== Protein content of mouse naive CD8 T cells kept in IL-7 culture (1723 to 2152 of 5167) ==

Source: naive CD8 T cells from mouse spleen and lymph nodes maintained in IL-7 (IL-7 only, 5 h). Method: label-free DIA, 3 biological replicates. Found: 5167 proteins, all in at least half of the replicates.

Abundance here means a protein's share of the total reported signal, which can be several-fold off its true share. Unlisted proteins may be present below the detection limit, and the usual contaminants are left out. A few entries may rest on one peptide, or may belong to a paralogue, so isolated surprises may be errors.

symbol	protein_name	abundance (ppm)	found_in
Ndufb10	NADH dehydrogenase [ubiquinone] 1 beta subcomplex subunit 10	27	3/3
Acss1	Acetyl-coenzyme A synthetase 2-like, mitochondrial	27	3/3
Tpd52l2	Tumor protein D54	26	3/3
Slc16a1	Monocarboxylate transporter 1	26	3/3
Rab6a	Ras-related protein Rab-6A	26	3/3
Tsr1	Pre-rRNA-processing protein TSR1 homolog	26	3/3
Slc4a1ap	Solute carrier family 4 (anion exchanger), member 1, adaptor protein	26	3/3
Rad50	DNA repair protein RAD50	26	3/3
Zeb1	Zinc finger E-box-binding homeobox 1	26	3/3
Stag1	Cohesin subunit SA-1	26	3/3
Psd4	PH and SEC7 domain-containing protein 4	26	3/3
Ppil1	Peptidyl-prolyl cis-trans isomerase-like 1	26	3/3
Spata13	Spermatogenesis-associated protein 13	26	3/3
Gatd1	Glutamine amidotransferase-like class 1 domain-containing protein 1	26	3/3
Prp4k	Serine/threonine-protein kinase PRP4 homolog	26	3/3
Fth1	Ferritin heavy chain	26	3/3
Helz2	3'-5' exoribonuclease HELZ2	26	3/3
Ppat	Amidophosphoribosyltransferase	26	3/3
Ube3a	Ubiquitin-protein ligase E3A	26	3/3
Adnp	Activity-dependent neuroprotector homeobox protein	26	3/3
Usp14	Ubiquitin carboxyl-terminal hydrolase 14	26	3/3
Eno3	Beta-enolase	26	2/3
Cul4b	Cullin-4B	26	3/3
Kif2a	Kinesin-like protein KIF2A	26	3/3
Fn1	Fibronectin	26	3/3
Med20	Mediator of RNA polymerase II transcription subunit 20	25	2/3
Ap3b1	AP-3 complex subunit beta-1	25	3/3
Scamp3	Secretory carrier-associated membrane protein 3	25	3/3
Aatf	Protein AATF	25	3/3
Eci1	Enoyl-CoA delta isomerase 1, mitochondrial	25	3/3
Cfdp1	Craniofacial development protein 1	25	3/3
Dhrs1	Dehydrogenase/reductase SDR family member 1	25	3/3
Dhx38	DEAH (Asp-Glu-Ala-His) box polypeptide 38	25	3/3
Ndufc2	NADH dehydrogenase [ubiquinone] 1 subunit C2	25	2/3
Nop9	Nucleolar protein 9	25	3/3
Mycbp2	E3 ubiquitin-protein ligase MYCBP2	25	3/3
Prkaa1	5'-AMP-activated protein kinase catalytic subunit alpha-1	25	3/3
Rnf20	E3 ubiquitin-protein ligase BRE1A	25	3/3
Itk	Tyrosine-protein kinase ITK/TSK	25	3/3
Bptf	Bromodomain PHD finger transcription factor	25	3/3
Ppan	Suppressor of SWI4 1 homolog	25	3/3
Acot2	Acyl-coenzyme A thioesterase 2, mitochondrial	25	3/3
Ddb2	DNA damage-binding protein 2	25	3/3
Cmah	Cytidine monophosphate-N-acetylneuraminic acid hydroxylase	25	3/3
Bak1	Bcl-2 homologous antagonist/killer	25	3/3
Nub1	NEDD8 ultimate buster 1	25	3/3
Ndufb6	NADH dehydrogenase [ubiquinone] 1 beta subcomplex subunit 6	25	3/3
Erp44	Endoplasmic reticulum resident protein 44	25	3/3
Timm50	Mitochondrial import inner membrane translocase subunit TIM50	25	3/3
Ppp1r18	Phostensin	25	3/3
Ash2l	Set1/Ash2 histone methyltransferase complex subunit ASH2	25	3/3
Irf2bpl	Probable E3 ubiquitin-protein ligase IRF2BPL	25	3/3
Tbl3	Transducin beta-like protein 3	24	3/3
Tecr	Very-long-chain enoyl-CoA reductase	24	3/3
Picalm	Phosphatidylinositol-binding clathrin assembly protein	24	3/3
Nipsnap1	Protein NipSnap homolog 1	24	3/3
Dnajb11	DnaJ homolog subfamily B member 11	24	3/3
Cd2ap	CD2-associated protein	24	3/3
Parvg	Gamma-parvin	24	3/3
Prex1	Phosphatidylinositol 3,4,5-trisphosphate-dependent Rac exchanger 1 protein	24	3/3
Pelp1	Proline-, glutamic acid- and leucine-rich protein 1	24	3/3
Psph	Phosphoserine phosphatase	24	3/3
Sec13	Protein SEC13 homolog	24	3/3
Utrn	Utrophin	24	3/3
Isyna1	Inositol-3-phosphate synthase 1	24	3/3
Dip2b	Disco-interacting protein 2 homolog B	24	3/3
Asl	Argininosuccinate lyase	24	3/3
Gfpt1	Glutamine--fructose-6-phosphate aminotransferase [isomerizing] 1	24	3/3
Oat	Ornithine aminotransferase, mitochondrial	24	3/3
Rrp1	Ribosomal RNA processing protein 1 homolog A	24	3/3
Nipsnap2	Protein NipSnap homolog 2	24	3/3
Cul1	Cullin-1	24	3/3
Ppp2r5a	Serine/threonine-protein phosphatase 2A 56 kDa regulatory subunit alpha isoform	24	3/3
Habp2	Factor VII-activating protease	24	2/3
Grpel1	GrpE protein homolog 1, mitochondrial	24	3/3
Ube2m	NEDD8-conjugating enzyme Ubc12	24	3/3
Hspa4l	Heat shock 70 kDa protein 4L	24	3/3
Nemp1	Nuclear envelope integral membrane protein 1	24	3/3
Adpgk	ADP-dependent glucokinase	24	3/3
Vapb	Vesicle-associated membrane protein-associated protein B	24	3/3
Tnfaip8l2	Tumor necrosis factor alpha-induced protein 8-like protein 2	24	3/3
Cwc15	Spliceosome-associated protein CWC15 homolog	24	3/3
Ctr9	RNA polymerase-associated protein CTR9 homolog	24	3/3
Gsdmd	Gasdermin-D	24	3/3
Cab39	Calcium-binding protein 39	24	3/3
Ipo4	Importin-4	23	3/3
Dr1	Protein Dr1	23	3/3
Vps36	Vacuolar protein-sorting-associated protein 36	23	3/3
Abcf2	ATP-binding cassette sub-family F member 2	23	3/3
Pom121	Nuclear envelope pore membrane protein POM 121	23	3/3
Clns1a	Methylosome subunit pICln	23	3/3
Nup188	Nucleoporin NUP188	23	3/3
Ykt6	Synaptobrevin homolog YKT6	23	3/3
Cdc42se2	CDC42 small effector protein 2	23	3/3
Nup62	Nuclear pore glycoprotein p62	23	3/3
Pip4k2b	Phosphatidylinositol 5-phosphate 4-kinase type-2 beta	23	3/3
Ap2a2	AP-2 complex subunit alpha-2	23	3/3
Aamdc	Mth938 domain-containing protein	23	2/3
Ppp4r2	Serine/threonine-protein phosphatase 4 regulatory subunit 2	23	3/3
Bcat2	Branched-chain-amino-acid aminotransferase, mitochondrial	23	3/3
Jpt1	Jupiter microtubule associated homolog 1	23	3/3
Zmpste24	CAAX prenyl protease 1 homolog	23	3/3
Dido1	Death-inducer obliterator 1	23	3/3
Isg15	Ubiquitin-like protein ISG15	23	2/3
Rps19bp1	Active regulator of SIRT1	23	3/3
Nelfb	Negative elongation factor B	23	3/3
Lims1	LIM and senescent cell antigen-like-containing domain protein 1	23	3/3
Psat1	Phosphoserine aminotransferase	23	3/3
Septin2	Septin-2	23	3/3
Toe1	Target of EGR1 protein 1	23	3/3
Wdr3	WD repeat-containing protein 3	23	3/3
Kmt2b	Histone-lysine N-methyltransferase 2B	23	3/3
Recql5	ATP-dependent DNA helicase Q5	23	3/3
Ensa	Alpha-endosulfine	23	3/3
Bles03	UPF0696 protein C11orf68 homolog	23	3/3
Gmppb	Mannose-1-phosphate guanylyltransferase catalytic subunit beta	23	3/3
Mavs	Mitochondrial antiviral-signaling protein	23	3/3
Capn2	Calpain-2 catalytic subunit	23	3/3
Gemin2	Gem-associated protein 2	23	3/3
Nploc4	Nuclear protein localization protein 4 homolog	22	3/3
Sbf1	Myotubularin-related protein 5	22	3/3
Krit1	Krev interaction trapped protein 1	22	2/3
Zc3hc1	Zinc finger C3HC-type protein 1	22	3/3
Pacs1	Phosphofurin acidic cluster sorting protein 1	22	3/3
Tbc1d15	TBC1 domain family member 15	22	3/3
Diaph2	Protein diaphanous homolog 2	22	3/3
Rnaset2a/Rnaset2b	Ribonuclease T2-A	22	3/3
Gsto1	Glutathione S-transferase omega-1	22	3/3
Rbm6	RNA-binding motif protein 6	22	3/3
Prkca	Protein kinase C alpha type	22	3/3
Cyb5a	Cytochrome b5	22	3/3
Sipa1	Signal-induced proliferation-associated protein 1	22	3/3
Adprh	ADP-ribosylhydrolase ARH1	22	3/3
Icam2	Intercellular adhesion molecule 2	22	3/3
Gtf2b	Transcription initiation factor IIB	22	3/3
Vps72	Vacuolar protein sorting-associated protein 72 homolog	22	3/3
Bod1l	Biorientation of chromosomes in cell division protein 1-like 1	22	3/3
Stk17b	Serine/threonine-protein kinase 17B	22	3/3
Ndufb9	NADH dehydrogenase [ubiquinone] 1 beta subcomplex subunit 9	22	3/3
Hexa	Beta-hexosaminidase subunit alpha	22	3/3
Arrb2	Beta-arrestin-2	22	3/3
Ufl1	E3 UFM1-protein ligase 1	22	3/3
Timm44	Mitochondrial import inner membrane translocase subunit TIM44	22	3/3
Mob1a	MOB kinase activator 1A	22	2/3
Cggbp1	CGG triplet repeat-binding protein 1	22	3/3
Nrf1	Nuclear respiratory factor 1	22	3/3
Csrp1	Cysteine and glycine-rich protein 1	22	3/3
Bms1	BMS1 homolog, ribosome assembly protein (Yeast)	22	3/3
Eif4g3	Eukaryotic translation initiation factor 4 gamma 3	22	3/3
Bcl2l13	Bcl-2-like protein 13	21	3/3
Ctnnbl1	Beta-catenin-like protein 1	21	3/3
Tial1	Nucleolysin TIAR	21	3/3
Lemd2	LEM domain-containing protein 2	21	3/3
Tfip11	Tuftelin-interacting protein 11	21	3/3
Clybl	Citramalyl-CoA lyase, mitochondrial	21	3/3
Nr2c2	Nuclear receptor subfamily 2 group C member 2	21	3/3
Znf830	Zinc finger protein 830	21	3/3
Eps15l1	Epidermal growth factor receptor substrate 15-like 1	21	3/3
Ap1g2	AP-1 complex subunit gamma-like 2	21	3/3
Cr1l	Complement component receptor 1-like protein	21	3/3
Ptms	Parathymosin	21	3/3
Mtpn	Myotrophin	21	3/3
Ghitm	Growth hormone-inducible transmembrane protein	21	3/3
H2-Ab1	H-2 class II histocompatibility antigen, A beta chain	21	3/3
Fkbp15	FK506-binding protein 15	21	3/3
Snrpe	Small nuclear ribonucleoprotein E	21	3/3
Ets1	Protein C-ets-1	21	3/3
Tpm1	Tropomyosin alpha-1 chain	21	3/3
Tars2	Threonine--tRNA ligase, mitochondrial	21	3/3
Smarca2	SWI/SNF-related matrix-associated actin-dependent regulator of chromatin subfamily A member 2	21	3/3
Sfr1	Swi5-dependent recombination DNA repair protein 1 homolog	21	3/3
Osbpl9	Oxysterol-binding protein-related protein 9	21	2/3
Ifi203	Interferon-activable protein 203	21	3/3
Mon1b	Vacuolar fusion protein MON1 homolog B	21	2/3
Saraf	Store-operated calcium entry-associated regulatory factor	21	3/3
Atp6v1e1	V-type proton ATPase subunit E 1	21	3/3
Ncbp2	Nuclear cap-binding protein subunit 2	21	3/3
Selenoh	Selenoprotein H	21	2/3
Ankhd1	Ankyrin repeat and KH domain-containing 1	21	3/3
Prrc2a	Protein PRRC2A	21	3/3
Paf1	RNA polymerase II-associated factor 1 homolog	21	3/3
Unc13d	Protein unc-13 homolog D	21	3/3
Gclm	Glutamate--cysteine ligase regulatory subunit	21	2/3
Map2k3	Dual specificity mitogen-activated protein kinase kinase 3	21	3/3
Ehd4	EH domain-containing protein 4	21	2/3
Vps26b	Vacuolar protein sorting-associated protein 26B	21	3/3
Ppp3cb	Serine/threonine-protein phosphatase 2B catalytic subunit beta isoform	21	3/3
Mia3	Transport and Golgi organization protein 1 homolog	21	3/3
Camk4	Calcium/calmodulin-dependent protein kinase type IV	21	3/3
Dnajc13	DnaJ heat shock protein family (Hsp40) member C13	21	3/3
Phf3	PHD finger protein 3	20	3/3
Ipcef1	Interactor protein for cytohesin exchange factors 1	20	3/3
Znf592	Zinc finger protein 592	20	3/3
Tle3	Transducin-like enhancer protein 3	20	3/3
Parn	Poly(A)-specific ribonuclease PARN	20	3/3
Gramd4	GRAM domain-containing protein 4	20	3/3
Drap1	Dr1-associated corepressor	20	3/3
Psmd9	26S proteasome non-ATPase regulatory subunit 9	20	3/3
Myef2	Myelin expression factor 2	20	3/3
Q8R3Y5	Uncharacterized protein C19orf47 homolog	20	3/3
Fam136a	Protein FAM136A	20	3/3
Tmed9	Transmembrane emp24 domain-containing protein 9	20	3/3
Scaf4	SR-related and CTD-associated factor 4	20	3/3
Cyth4	Cytohesin-4	20	3/3
Ecpas	Proteasome adapter and scaffold protein ECM29	20	3/3
Ctsa	Lysosomal protective protein	20	3/3
Ly9	T-lymphocyte surface antigen Ly-9	20	3/3
Skp1	S-phase kinase-associated protein 1	20	3/3
Nampt	Nicotinamide phosphoribosyltransferase	20	3/3
Napg	Gamma-soluble NSF attachment protein	20	3/3
Dhcr7	7-dehydrocholesterol reductase	20	3/3
Cul2	Cullin-2	20	3/3
Ppp5c	Serine/threonine-protein phosphatase 5	20	3/3
Hdhd5	Haloacid dehalogenase-like hydrolase domain-containing 5	20	3/3
Nap1l1	Nucleosome assembly protein 1-like 1	20	3/3
Eml3	Echinoderm microtubule-associated protein-like 3	20	3/3
Erp29	Endoplasmic reticulum resident protein 29	20	3/3
Micos10	MICOS complex subunit Mic10	20	3/3
Lsm14a	Protein LSM14 homolog A	20	3/3
Cd3d	T-cell surface glycoprotein CD3 delta chain	20	3/3
Mbd2	Methyl-CpG-binding domain protein 2	20	3/3
Aldh16a1	Aldehyde dehydrogenase family 16 member A1	20	3/3
Rbm7	RNA-binding protein 7	20	3/3
Tp53bp1	TP53-binding protein 1	20	3/3
Nudt3	Diphosphoinositol polyphosphate phosphohydrolase 1	20	3/3
Dpy19l1	Protein C-mannosyl-transferase DPY19L1	20	3/3
Rpl22l1	Ribosomal protein eL22-like 1	20	3/3
Ccm2	Cerebral cavernous malformations protein 2 homolog	20	3/3
Usp3	Ubiquitin carboxyl-terminal hydrolase 3	20	3/3
Ipo7	Importin-7	20	3/3
Gdi1	Rab GDP dissociation inhibitor alpha	20	3/3
Grhpr	Glyoxylate reductase/hydroxypyruvate reductase	20	3/3
Tmed10	Transmembrane emp24 domain-containing protein 10	20	3/3
Eloa	Elongin-A	20	3/3
Utp6	U3 small nucleolar RNA-associated protein 6 homolog	20	3/3
Vps13c	Intermembrane lipid transfer protein VPS13C	20	3/3
Aco1	Cytoplasmic aconitate hydratase	20	3/3
Ndufb7	NADH dehydrogenase [ubiquinone] 1 beta subcomplex subunit 7	20	3/3
Krr1	KRR1 small subunit processome component homolog	20	3/3
Apobec3	DNA dC->dU-editing enzyme APOBEC-3	20	3/3
Nr3c1	Glucocorticoid receptor	20	3/3
Dnaja3	DnaJ homolog subfamily A member 3, mitochondrial	19	3/3
Trmt5	tRNA (guanine(37)-N(1))-methyltransferase	19	3/3
Hsdl1	Inactive hydroxysteroid dehydrogenase-like protein 1	19	3/3
Cdc40	Pre-mRNA-processing factor 17	19	3/3
Apmap	Adipocyte plasma membrane-associated protein	19	3/3
Eps15	Epidermal growth factor receptor substrate 15	19	3/3
Plin3	Perilipin-3	19	3/3
Qtrt1	Queuine tRNA-ribosyltransferase catalytic subunit 1	19	3/3
Hnrnph3	Heterogeneous nuclear ribonucleoprotein H3	19	3/3
Las1l	Ribosomal biogenesis protein LAS1L	19	3/3
Fryl	FRY-like transcription coactivator	19	3/3
Arfgap2	ADP-ribosylation factor GTPase-activating protein 2	19	3/3
Smndc1	Survival of motor neuron-related-splicing factor 30	19	3/3
Kat7	Histone acetyltransferase KAT7	19	3/3
Ep400	E1A-binding protein p400	19	3/3
Atl3	Atlastin-3	19	3/3
Ms4a1	B-lymphocyte antigen CD20	19	3/3
Mettl26	Methyltransferase-like 26	19	3/3
Aprt	Adenine phosphoribosyltransferase	19	3/3
Polr1g	DNA-directed RNA polymerase I subunit RPA34	19	3/3
Shmt1	Serine hydroxymethyltransferase, cytosolic	19	3/3
Xrn1	5'-3' exoribonuclease 1	19	3/3
Mdc1	Mediator of DNA damage checkpoint protein 1	19	3/3
Ppp3ca	Protein phosphatase 3 catalytic subunit alpha	19	3/3
Mms19	MMS19 nucleotide excision repair protein homolog	19	3/3
Zcchc8	Zinc finger CCHC domain-containing protein 8	19	3/3
Slu7	Pre-mRNA-splicing factor SLU7	19	3/3
Herc4	Probable E3 ubiquitin-protein ligase HERC4	19	3/3
Bcap29	B-cell receptor-associated protein 29	19	3/3
Elmo2	Engulfment and cell motility protein 2	19	3/3
Cox5a	Cytochrome c oxidase subunit 5A, mitochondrial	19	3/3
Rfx1	MHC class II regulatory factor RFX1	19	3/3
Nt5c3b	7-methylguanosine phosphate-specific 5'-nucleotidase	19	3/3
Birc6	Dual E2 ubiquitin-conjugating enzyme/E3 ubiquitin-protein ligase BIRC6	19	3/3
Arih1	E3 ubiquitin-protein ligase ARIH1	19	3/3
Nop16	Nucleolar protein 16	19	3/3
Ndufb4	NADH dehydrogenase [ubiquinone] 1 beta subcomplex subunit 4	19	3/3
Cisd2	CDGSH iron-sulfur domain-containing protein 2	19	3/3
Osbp	Oxysterol-binding protein 1	19	3/3
Exosc5	Exosome complex component RRP46	19	3/3
Gbp7	Guanylate-binding protein 7	19	3/3
Wdr74	WD repeat-containing protein 74	19	3/3
Seh1l	Nucleoporin SEH1	19	3/3
Ilkap	Integrin-linked kinase-associated serine/threonine phosphatase 2C	19	3/3
Nid2	Nidogen-2	19	2/3
Calu	Calumenin	19	3/3
Rsf1	Remodeling and spacing factor 1	19	3/3
Cirbp	Cold-inducible RNA-binding protein	19	3/3
Wapl	Wings apart-like protein homolog	19	3/3
Nop14	Nucleolar protein 14	19	3/3
Slc7a5	Large neutral amino acids transporter small subunit 1	19	3/3
Dhx29	ATP-dependent RNA helicase DHX29	19	3/3
Adgre5	Adhesion G protein-coupled receptor E5	19	3/3
Fxr1	RNA-binding protein FXR1	19	3/3
Tbcb	Tubulin-folding cofactor B	19	3/3
Myo18a	Unconventional myosin-XVIIIa	19	3/3
Nudcd2	NudC domain-containing protein 2	19	3/3
Acsl5	Long-chain-fatty-acid--CoA ligase 5	19	3/3
Pdcl3	Phosducin-like protein 3	19	3/3
Arid4a	AT-rich interactive domain-containing protein 4A	19	3/3
Csnk2b	Casein kinase II subunit beta	18	3/3
Hpf1	Histone PARylation factor 1	18	3/3
Clpp	ATP-dependent Clp protease proteolytic subunit, mitochondrial	18	3/3
Stxbp2	Syntaxin-binding protein 2	18	3/3
Rnaseh2b	Ribonuclease H2 subunit B	18	3/3
Dus3l	tRNA-dihydrouridine(47) synthase [NAD(P)(+)]-like	18	3/3
Ints1	Integrator complex subunit 1	18	3/3
Lig3	DNA ligase 3	18	3/3
Ppme1	Protein phosphatase methylesterase 1	18	3/3
Tnik	Traf2 and NCK-interacting protein kinase	18	3/3
Hacd3	Very-long-chain (3R)-3-hydroxyacyl-CoA dehydratase 3	18	3/3
Pin4	Peptidyl-prolyl cis-trans isomerase NIMA-interacting 4	18	3/3
Ints14	Integrator complex subunit 14	18	2/3
Gtf2f2	General transcription factor IIF subunit 2	18	3/3
Arfip1	Arfaptin-1	18	3/3
Msra	Mitochondrial peptide methionine sulfoxide reductase	18	3/3
Ppil4	Peptidyl-prolyl cis-trans isomerase-like 4	18	2/3
Pfkl	ATP-dependent 6-phosphofructokinase, liver type	18	3/3
Synj2bp	Synaptojanin-2-binding protein	18	3/3
Elac2	Zinc phosphodiesterase ELAC protein 2	18	3/3
Otulinl	Inactive ubiquitin thioesterase OTULINL	18	3/3
Cd6	T-cell differentiation antigen CD6	18	3/3
Sec11a	Signal peptidase complex catalytic subunit SEC11A	18	3/3
Hsd17b11	Estradiol 17-beta-dehydrogenase 11	18	3/3
Edc3	Enhancer of mRNA-decapping protein 3	18	3/3
Ppm1a	Protein phosphatase 1A	18	3/3
Rapgef6	Rap guanine nucleotide exchange factor (GEF) 6	18	3/3
Thoc3	THO complex subunit 3	18	3/3
Ganc	Neutral alpha-glucosidase C	18	2/3
Ap1g1	AP-1 complex subunit gamma-1	18	3/3
Bcas2	Pre-mRNA-splicing factor SPF27	18	3/3
Hibadh	3-hydroxyisobutyrate dehydrogenase, mitochondrial	18	3/3
Gabpa	GA-binding protein alpha chain	18	3/3
Rrp15	RRP15-like protein	18	3/3
Fam76b	Protein FAM76B	18	3/3
Pold1	DNA polymerase delta catalytic subunit	18	3/3
Gmpr2	GMP reductase 2	18	3/3
Cpt2	Carnitine O-palmitoyltransferase 2, mitochondrial	18	3/3
Cbx8	Chromobox protein homolog 8	18	3/3
Chmp2b	Charged multivesicular body protein 2b	18	3/3
Wdr12	Ribosome biogenesis protein WDR12	18	3/3
Lactb	Serine beta-lactamase-like protein LACTB, mitochondrial	18	3/3
Cd48	CD48 antigen	18	3/3
Spag9	C-Jun-amino-terminal kinase-interacting protein 4	18	3/3
Skap1	Src kinase-associated phosphoprotein 1	18	3/3
Cnot3	CCR4-NOT transcription complex subunit 3	18	3/3
Dhx8	ATP-dependent RNA helicase DHX8	18	3/3
Enoph1	Enolase-phosphatase E1	18	3/3
Pgls	6-phosphogluconolactonase	18	3/3
Ncoa3	Nuclear receptor coactivator 3	18	3/3
Ugp2	UTP--glucose-1-phosphate uridylyltransferase	18	3/3
Abi1	Abl interactor 1	18	3/3
Emc4	ER membrane protein complex subunit 4	18	3/3
Actr1a	Alpha-centractin	18	3/3
Ripk3	Receptor-interacting serine/threonine-protein kinase 3	18	3/3
Slain2	SLAIN motif-containing protein 2	18	3/3
Ube2z	Ubiquitin-conjugating enzyme E2 Z	18	3/3
Rhof	Rho-related GTP-binding protein RhoF	18	3/3
Alg5	Dolichyl-phosphate beta-glucosyltransferase	18	3/3
Polr1a	DNA-directed RNA polymerase I subunit RPA1	17	3/3
Gal3st4	Galactose-3-O-sulfotransferase 4	17	3/3
Gmip	GEM-interacting protein	17	3/3
Zhx2	Zinc fingers and homeoboxes protein 2	17	3/3
Nup58	Nucleoporin p58/p45	17	3/3
Morf4l1	Mortality factor 4-like protein 1	17	3/3
Rab5b	Ras-related protein Rab-5B	17	3/3
Chlsn	Cholesin	17	3/3
H2-Q7	H-2 class I histocompatibility antigen, Q7 alpha chain	17	3/3
Sgta	Small glutamine-rich tetratricopeptide repeat-containing protein alpha	17	3/3
Abcd1	ATP-binding cassette sub-family D member 1	17	3/3
Ptpn2	Tyrosine-protein phosphatase non-receptor type 2	17	3/3
Tex10	Testis-expressed protein 10	17	3/3
Rock2	Rho-associated protein kinase 2	17	3/3
Fxyd5	FXYD domain-containing ion transport regulator 5	17	3/3
Arhgef7	Rho guanine nucleotide exchange factor 7	17	3/3
Ppp2r1b	Serine/threonine-protein phosphatase 2A 65 kDa regulatory subunit A beta isoform	17	3/3
Dhx30	ATP-dependent RNA helicase DHX30	17	3/3
Map4k1	Mitogen-activated protein kinase kinase kinase kinase 1	17	3/3
Utp4	U3 small nucleolar RNA-associated protein 4 homolog	17	3/3
Nek9	Serine/threonine-protein kinase Nek9	17	3/3
Ppp1r9b	Neurabin-2	17	3/3
Pafah1b3	Platelet-activating factor acetylhydrolase IB subunit alpha1	17	3/3
Wdr75	WD repeat-containing protein 75	17	3/3
Mtx1	Metaxin-1	17	3/3
Cyb5b	Cytochrome b5 type B	17	3/3
Chmp1b2	Charged multivesicular body protein 1B2	17	2/3
Sra1	Steroid receptor RNA activator 1	17	3/3
Strn4	Striatin-4	17	3/3
Ppm1b	Protein phosphatase 1B	17	3/3
Nvl	Nuclear valosin-containing protein-like	17	3/3
Anapc2	Anaphase-promoting complex subunit 2	17	3/3
P01851	T-cell receptor beta-2 chain C region	17	2/3
Ctu2	Cytoplasmic tRNA 2-thiolation protein 2	17	3/3
Igbp1	Immunoglobulin-binding protein 1	17	3/3
Bysl	Bystin	17	2/3
Cope	Coatomer subunit epsilon	17	3/3
G3bp2	Ras GTPase-activating protein-binding protein 2	17	3/3
Diablo	Diablo IAP-binding mitochondrial protein	17	3/3
Brd8	Bromodomain-containing protein 8	16	3/3
Ppig	Peptidyl-prolyl cis-trans isomerase G	16	3/3
Sec62	Translocation protein SEC62	16	2/3
Agfg1	Arf-GAP domain and FG repeat-containing protein 1	16	3/3
Nosip	Nitric oxide synthase-interacting protein	16	3/3
Tm9sf2	Transmembrane 9 superfamily member 2	16	3/3
Dhx37	DEAH (Asp-Glu-Ala-His) box polypeptide 37	16	3/3
Emc2	ER membrane protein complex subunit 2	16	3/3
Cops5	COP9 signalosome complex subunit 5	16	3/3
Pak1ip1	p21-activated protein kinase-interacting protein 1	16	3/3
Skic8	Superkiller complex protein 8	16	3/3
Rala	Ras-related protein Ral-A	16	3/3
Gnl2	Nucleolar GTP-binding protein 2	16	3/3
Pbrm1	Protein polybromo-1	16	3/3
Mau2	MAU2 chromatid cohesion factor homolog	16	3/3
Akr7a2	Aflatoxin B1 aldehyde reductase member 2	16	3/3
Nfs1	Cysteine desulfurase	16	3/3
Srsf9	Serine/arginine-rich splicing factor 9	16	3/3
Poglut1	Protein O-glucosyltransferase 1	16	3/3
Rrp8	Ribosomal RNA-processing protein 8	16	3/3
Abr	Active breakpoint cluster region-related protein	16	3/3
Rpl7l1	Large ribosomal subunit protein uL30-like 1	16	3/3
Hgs	Hepatocyte growth factor-regulated tyrosine kinase substrate	16	3/3
Nelfa	Negative elongation factor A	16	3/3
Ttf1	Transcription termination factor 1	16	3/3
Nudt5	ADP-sugar pyrophosphatase	16	3/3
Cryl1	Lambda-crystallin homolog	16	3/3
Arid1b	AT-rich interactive domain-containing protein 1B	16	3/3
Bri3bp	BRI3-binding protein	16	3/3
Acp1	Low molecular weight phosphotyrosine protein phosphatase	16	2/3
Pycr3	Pyrroline-5-carboxylate reductase 3	16	3/3